Title: I79_015119, Insulin-like growth factor 2 mRNA-binding protein 3 in Cricetulus griseus

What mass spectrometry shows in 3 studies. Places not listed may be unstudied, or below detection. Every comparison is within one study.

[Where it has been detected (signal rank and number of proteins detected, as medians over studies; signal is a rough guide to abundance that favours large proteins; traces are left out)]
CHO-K1GS cells — rank 1600 of 4700 (1 study)
CHO-K1 cells — rank 1900 of 5000 (2 studies, 1300 to 2400)

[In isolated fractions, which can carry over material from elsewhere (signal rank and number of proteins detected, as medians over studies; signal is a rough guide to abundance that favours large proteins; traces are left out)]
CHO cells, subcellular fractions pooled — rank 1200 of 4600 (1 study)